Rattus norvegicus Ubr7 (Ubiquitin protein ligase E3 component n-recognin 7) [A0A8I5ZQV0]

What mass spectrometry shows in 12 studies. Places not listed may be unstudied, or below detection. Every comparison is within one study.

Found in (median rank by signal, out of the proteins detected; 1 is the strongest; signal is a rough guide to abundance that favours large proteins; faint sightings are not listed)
- heart primordium  #2100 of 7200 (1 study)
- primitive heart tube  #2900 of 7100 (1 study)
- PC12 cells  #2200 of 3900 (1 study)
- RCS cells  #2200 of 3400 (1 study)
- thymus  #2600 of 3800 (1 study)
- spinal cord  #3600 of 7100 (1 study)
- INS-1E cells  #4500 of 10000 (1 study)
- cardiomyocytes  #3300 of 5500 (1 study)
- INS-1 cells  #3200 of 5000 (1 study)
- testis  #3900 of 5600 (1 study)
- neurointermediate lobe of pituitary  #5400 of 7800 (1 study)

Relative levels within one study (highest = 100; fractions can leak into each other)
- fractions of INS-1E cells: cytoplasm 100, whole 39, nucleus 8, membranes 2

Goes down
- angiotumoroid (tumor cells plus microvascular fragments) vs tumor cell spheroid, in angiotumoroids of primary rat breast tumor cells co-cultured with adipose-derived microvascular fragments in low-attachment culture vs spheroids of primary rat breast tumor cells grown in low-attachment culture: 2.3× (n=4)
- thapsigargin 200 nM (16 h) vs untreated, in rat INS-1E insulinoma cells: 1.9× (n=2)
- thapsigargin 200 nM (24 h) vs untreated, in rat INS-1E insulinoma cells: 1.7× (n=2)

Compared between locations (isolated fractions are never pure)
- cytoplasm vs total lysate, in Rattus norvegicus INS-1E cells: 1.9× higher (n=3)
- membrane fraction vs total lysate, in Rattus norvegicus INS-1E cells: 24× lower (n=3)
- nucleus vs total lysate, in Rattus norvegicus INS-1E cells: 5.4× lower (n=3)